== Reep5, Receptor expression-enhancing protein 5, Mus musculus [Q60870] (entries 1 to 206 of 412) ==

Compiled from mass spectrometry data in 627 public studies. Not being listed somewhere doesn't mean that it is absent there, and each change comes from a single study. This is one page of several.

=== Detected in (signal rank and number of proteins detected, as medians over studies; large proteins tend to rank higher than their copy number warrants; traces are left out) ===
splenic red pulp macrophages; rank 58 of 6400 (1 study)
superior mesenteric artery; rank 110 of 2400 (1 study)
primary neurons; rank 220 of 9200 (1 study)
gonadal white adipocytes; rank 250 of 7600 (1 study)
C2C12 myotubes; rank 180 of 3800 (3 studies, 78 to 2300)
bone marrow inflammatory monocytes; rank 300 of 6700 (1 study)
nucleus pulposus; rank 260 of 4300 (1 study)
spinal cord macrophages; rank 400 of 8400 (1 study)
dorsal root ganglion; rank 400 of 7900 (3 studies, 140 to 930)
right ventricle; rank 310 of 4800 (4 studies, 260 to 1400)
thoracic aorta; rank 430 of 7900 (1 study)
left ventricle; rank 350 of 4700 (6 studies, 260 to 1500)
peritoneal mast cells; rank 370 of 4700 (1 study)
tendon; rank 330 of 3600 (1 study)
pancreatic epithelial cells; rank 410 of 5400 (1 study)
3T3-L1 adipocytes; rank 300 of 2200 (1 study)
alveolar macrophages; rank 420 of 4000 (1 study)
cultured microglia; rank 570 of 7000 (1 study)
heart infarct border zone; rank 370 of 2900 (1 study)
pancreas; rank 510 of 4800 (4 studies, 97 to 2800)
circle of Willis; rank 470 of 4000 (1 study)
mini-oocytes; rank 580 of 6000 (1 study)
brain endothelial cells; rank 450 of 3700 (4 studies, 150 to 1000)
bone marrow-derived dendritic cells (Mus musculus with Murine coronavirus); rank 380 of 2600 (1 study)
heart; rank 470 of 3400 (33 studies, middle half 340 to 710)
gonadal white adipose tissue; rank 270 of 1000 (1 study)
MIN6 cells; rank 630 of 5600 (2 studies, 320 to 930)
peritoneal macrophages; rank 700 of 6800 (1 study)
cortico-hippocampal neurons; rank 530 of 3800 (1 study)
pancreatic islets; rank 650 of 5700 (6 studies, 370 to 1500)
extensor digitorum longus muscle; rank 500 of 3400 (2 studies, 430 to 570)
metaphase II oocytes; rank 350 of 1600 (1 study)
Paneth cells; rank 600 of 4600 (1 study)
RAW264.7 cells (Mus musculus with Streptococcus suis); rank 470 of 2800 (1 study)
Hoxb8-derived macrophages; rank 640 of 5100 (2 studies, 400 to 880)
macrophages; rank 660 of 5500 (2 studies, 530 to 800)
epididymal white adipose tissue; rank 650 of 5300 (4 studies, 200 to 980)
left atrium; rank 660 of 5300 (2 studies, 420 to 900)
muscle-tendon junction; rank 530 of 3400 (1 study)
cardiomyocytes; rank 680 of 5500 (3 studies, 260 to 850)
preosteoclasts; rank 690 of 5600 (1 study)
EpH4 cells; rank 400 of 1800 (1 study)
cortical cultures; rank 620 of 4200 (1 study)
prostate; rank 540 of 3100 (2 studies, 420 to 670)
C2C12 cells; rank 830 of 7200 (1 study)
fibroblasts; rank 880 of 7900 (1 study)
rectus femoris muscle; rank 510 of 2700 (1 study)
skeletal muscle fibers; rank 380 of 1500 (3 studies, 260 to 1000)
quadriceps muscle; rank 560 of 3100 (3 studies, 480 to 1200)
hypothalamus; rank 780 of 6000 (7 studies, 540 to 4100)
frontal cortex; rank 660 of 4200 (3 studies, 440 to 2500)
tenocytes; rank 790 of 6200 (1 study)
subcutaneous adipose tissue; rank 800 of 6200 (2 studies, 89 to 1500)
Paneth cells (Mus musculus with Salmonella enterica); rank 690 of 4600 (1 study)
olfactory bulb; rank 740 of 5200 (2 studies, 660 to 820)
right atrium; rank 780 of 5500 (2 studies, 410 to 1100)
bone marrow-derived macrophages (Mus musculus with Mycobacterium avium); rank 490 of 2100 (1 study)
aorta; rank 640 of 3600 (5 studies, 270 to 740)
liver sinusoidal endothelial cells; rank 880 of 6500 (1 study)
germinal vesicle oocytes; rank 670 of 3800 (2 studies, 380 to 960)
brown adipose tissue; rank 690 of 4000 (10 studies, middle half 570 to 950)
lymph node fibroblastic reticular cells; rank 580 of 2800 (1 study)
cortical cultures (Mus musculus with Human alphaherpesvirus 1); rank 720 of 4100 (1 study)
bone marrow-derived dendritic cells; rank 600 of 2900 (2 studies, 320 to 880)
cortex; rank 650 of 3400 (4 studies, 430 to 1100)
mast cells; rank 910 of 6600 (1 study)
skin; rank 590 of 2700 (3 studies, 570 to 610)
GT1-7 cells; rank 700 of 3700 (1 study)
cardiac outflow tract; rank 920 of 6200 (1 study)
MII oocytes; rank 850 of 5200 (2 studies, 740 to 950)
cultured hippocampal neurons; rank 780 of 4400 (1 study)
back skin dermis; rank 510 of 1900 (1 study)
natural killer cells; rank 790 of 4600 (2 studies, 380 to 1200)
visceral adipose tissue; rank 930 of 6300 (2 studies, 91 to 1800)
osteoclasts; rank 690 of 3400 (1 study)
kidney abscess (Mus musculus with Staphylococcus aureus); rank 540 of 2100 (1 study)
proximal colon; rank 920 of 5900 (1 study)
medial prefrontal cortex; rank 600 of 2400 (1 study)
late 2-cell embryo; rank 880 of 5200 (2 studies, 720 to 1100)
striatum; rank 840 of 4700 (9 studies, middle half 740 to 890)
soleus muscle; rank 730 of 3500 (6 studies, 540 to 1500)
cortical GFP-negative cells; rank 850 of 4700 (1 study)
oocytes; rank 660 of 2800 (4 studies, 460 to 1400)
bone marrow monocytes; rank 810 of 4100 (1 study)
stomach; rank 1100 of 8000 (2 studies, 830 to 1500)
spleen; rank 1000 of 6600 (11 studies, middle half 990 to 1600)
bone marrow; rank 860 of 4400 (4 studies, 660 to 3100)
Hepa 1-6 cells; rank 860 of 4500 (1 study)
abscess interface (Mus musculus with Staphylococcus aureus); rank 610 of 2200 (1 study)
LM3 cells; rank 980 of 5800 (1 study)
microglia; rank 1000 of 6000 (9 studies, middle half 670 to 1400)
IMG microglial cells; rank 1200 of 7700 (2 studies, 1100 to 1200)
hepatoma cells; rank 1200 of 8600 (1 study)
ear dermis; rank 590 of 2000 (1 study)
skeletal muscle; rank 760 of 3200 (14 studies, middle half 580 to 1200)
intestinal epithelial cells; rank 1100 of 7300 (1 study)
full-grown oocytes; rank 760 of 3200 (2 studies, 560 to 960)
cerebral microvessels; rank 650 of 2300 (1 study)
late 1-cell embryo; rank 1000 of 5200 (2 studies, 820 to 1200)
MutuDC cells; rank 1100 of 6400 (1 study)
cortical neurons; rank 960 of 4700 (7 studies, 340 to 2100)
distal colon; rank 1100 of 6000 (1 study)
BV-2 cells; rank 1100 of 6000 (3 studies, 910 to 1500)
primary myoblasts; rank 1000 of 5000 (2 studies, 730 to 1300)
paw skin; rank 1200 of 6900 (2 studies, 1100 to 1200)
glomerular endothelial cells; rank 900 of 4000 (1 study)
submandibular gland; rank 900 of 3900 (1 study)
peritoneal exudate cells; rank 1000 of 4700 (1 study)
sciatic nerve; rank 1200 of 6400 (5 studies, 230 to 1700)
hippocampal neurons; rank 1300 of 8000 (1 study)
tibialis anterior muscle; rank 740 of 2500 (2 studies, 720 to 760)
pancreatic cancer cells; rank 1300 of 7100 (1 study)
2-cell embryo; rank 660 of 1800 (2 studies, 400 to 920)
gastrocnemius muscle; rank 900 of 3400 (4 studies, 500 to 1200)
nucleus accumbens; rank 930 of 3600 (2 studies, 840 to 1000)
Hoxb8 progenitor cells; rank 1100 of 4800 (1 study)
calvarial osteoblasts; rank 1100 of 4800 (1 study)
retina; rank 1100 of 4600 (8 studies, middle half 910 to 1500)
cerebellum; rank 1200 of 6000 (7 studies, 290 to 4500)
1-cell embryo; rank 720 of 2000 (2 studies, 370 to 1100)
MEF cells; rank 1200 of 5100 (1 study)
flexor digitorum brevis muscle; rank 660 of 1700 (1 study)
triceps brachii muscle; rank 730 of 2000 (1 study)
brain; rank 1200 of 5400 (37 studies, middle half 820 to 1700)
NIH-3T3 cells; rank 1100 of 4600 (4 studies, 970 to 2000)
J774A.1 cells; rank 1300 of 5900 (1 study)
CD8+ T cells; rank 1400 of 6800 (12 studies, middle half 1000 to 3000)
kidney cortex; rank 710 of 1800 (1 study)
Hoxb8-derived neutrophils; rank 1100 of 3900 (1 study)
glomeruli; rank 1700 of 9700 (1 study)
Neuro-2a cells; rank 1200 of 5200 (4 studies, 300 to 1800)
thalamus; rank 1600 of 8800 (1 study)
blood myeloid cells; rank 1300 of 6000 (1 study)
pulmonary artery smooth muscle cells; rank 810 of 2200 (1 study)
4-cell embryo; rank 710 of 1700 (4 studies, 360 to 1000)
hippocampus; rank 1100 of 4200 (39 studies, middle half 690 to 1600)
Ba/F3 cells; rank 1300 of 5700 (1 study)
glomerulus; rank 1200 of 4200 (3 studies, 860 to 3800)
ileum; rank 1400 of 6100 (1 study)
immortalized bone marrow-derived macrophages; rank 1400 of 5700 (2 studies, 1200 to 1500)
CLU177 cells; rank 1200 of 4100 (1 study)
small cell lung cancer cells; rank 1400 of 5700 (1 study)
motor cortex; rank 850 of 2100 (1 study)
corpus callosum; rank 1300 of 5100 (2 studies, 410 to 2300)
cortical projection neurons; rank 710 of 1400 (1 study)
leukemia stem cells; rank 1500 of 6100 (2 studies, 1200 to 1700)
gastric epithelial cells; rank 1300 of 4400 (1 study)
heart left ventricle; rank 1000 of 2900 (5 studies, 450 to 1300)
adipose tissue; rank 1500 of 6500 (1 study)
bone marrow-derived macrophages; rank 1400 of 5600 (10 studies, middle half 710 to 2100)
dentate gyrus granule cell layer; rank 1200 of 3700 (1 study)
AML cells; rank 1500 of 5600 (1 study)
bEnd.3 cells; rank 1400 of 5300 (2 studies, 1000 to 1800)
RAW264.7 cells; rank 1400 of 5300 (3 studies, 1200 to 1500)
blood progenitor cells; rank 1800 of 8300 (1 study)
8-cell embryo; rank 860 of 1900 (4 studies, 480 to 1700)
spermatogonia; rank 1300 of 4600 (1 study)
brainstem; rank 1400 of 5000 (2 studies, 590 to 2200)
KP-1 cells; rank 1200 of 3600 (1 study)
hippocampal CA pyramidal cell layer; rank 1200 of 3800 (1 study)
cerebral cortex; rank 1400 of 5000 (13 studies, middle half 740 to 1800)
cortical astrocytes; rank 1300 of 3900 (2 studies, 700 to 1800)
blood basophils; rank 1200 of 3700 (1 study)
back skin; rank 1200 of 3600 (1 study)
KPK cells; rank 1300 of 3700 (1 study)
marginal zone B cells; rank 1500 of 4900 (1 study)
CT26 cells; rank 960 of 2100 (1 study)
splenic marginal zone B cells; rank 1500 of 4900 (1 study)
muscle; rank 1200 of 3500 (2 studies, 950 to 1500)
intestine; rank 1600 of 6000 (4 studies, 970 to 2600)
cancer-associated fibroblasts; rank 1600 of 5500 (1 study)
Pfa1 embryonic fibroblasts; rank 1100 of 2800 (1 study)
prefrontal cortex; rank 1600 of 5600 (4 studies, 1500 to 2100)
Pfa1 cells; rank 1400 of 4100 (1 study)
kidney; rank 1500 of 4600 (21 studies, middle half 1200 to 1600)
N9 microglia; rank 1800 of 6300 (1 study)
lens; rank 1200 of 3100 (2 studies, 1200 to 1300)
lung; rank 1600 of 5000 (18 studies, middle half 800 to 1900)
pericytes; rank 1600 of 5000 (1 study)
CD4+ T cells; rank 1800 of 6600 (8 studies, middle half 1200 to 2400)
mesangial cells; rank 1300 of 3500 (1 study)
Y1 cells; rank 1300 of 3400 (1 study)
dentate gyrus; rank 1600 of 4700 (1 study)
forepaw; rank 1300 of 3500 (1 study)
embryonic fibroblasts; rank 1800 of 6400 (21 studies, middle half 960 to 2400)
skin fibroblasts; rank 1700 of 5400 (1 study)
BMA3.1A7 cells; rank 1700 of 5500 (1 study)
sublingual gland; rank 1400 of 3900 (1 study)
thymus; rank 2100 of 7800 (3 studies, 1300 to 2300)
MPC3 cells; rank 1200 of 2500 (1 study)
synovial fluid; rank 1100 of 2000 (1 study)
colon; rank 1400 of 3300 (10 studies, middle half 1000 to 1700)
B cells; rank 1700 of 4700 (2 studies, 1200 to 2200)
bone marrow neutrophils; rank 1600 of 4000 (3 studies, 460 to 2500)
T-cell blasts; rank 1600 of 4100 (1 study)
ventral tegmental area; rank 1400 of 3200 (1 study)
kidney glomerulus; rank 2400 of 8800 (1 study)
T cells; rank 2100 of 6800 (2 studies, 1100 to 3000)
γδT17 cells; rank 2000 of 6100 (1 study)
diaphragm; rank 2000 of 6100 (1 study)
forearm bone; rank 2000 of 6400 (1 study)
MH22a cells; rank 2000 of 6300 (1 study)
neuroblastoma tumor; rank 2400 of 8200 (2 studies, 1100 to 3600)
cortical thymic epithelial cells; rank 1400 of 2900 (1 study)
subcutaneous white adipose tissue; rank 2000 of 6100 (3 studies, 570 to 3500)
embryonic cerebral cortex; rank 2100 of 6200 (2 studies, 1900 to 2200)